# 5-methyltetrahydropteroyltriglutamate--homocysteine S-methyltransferase (CHLRE_03g180750v5) in Chlamydomonas reinhardtii

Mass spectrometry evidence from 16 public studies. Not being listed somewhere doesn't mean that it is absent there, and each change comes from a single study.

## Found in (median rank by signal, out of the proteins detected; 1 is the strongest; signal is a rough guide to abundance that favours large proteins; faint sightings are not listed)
- cultured cells	#24 of 2600 (11 studies, middle half 9 to 50)

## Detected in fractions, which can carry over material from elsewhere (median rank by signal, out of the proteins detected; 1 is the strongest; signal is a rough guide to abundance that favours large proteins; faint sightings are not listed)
- cultured cells, membranes	#7 of 1800 (1 study)
- cultured cells, thylakoids	#43 of 2200 (1 study)
- cilia	#36 of 1100 (1 study)
- cultured cells, cilia	#65 of 820 (1 study)
- thylakoids, BN-PAGE gel region	#96 of 820 (1 study)
- cultured cells, nucleus	#110 of 460 (1 study)

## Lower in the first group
- very low CO2 (24 h) vs high CO2, in wild type — Chlamydomonas reinhardtii CC-4349 cells grown photoautotrophically — 1.7× (n=6)
- very low CO2 (24 h) vs high CO2, in CP12 deletion mutant — Chlamydomonas reinhardtii CC-4349 cells grown photoautotrophically — 2× (n=6)

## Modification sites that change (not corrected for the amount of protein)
- T807 phosphorylation (CHLRE_03g180750v5): PetD ΔN vs wild type — Chlamydomonas reinhardtii cells — 1.8× higher (n=4)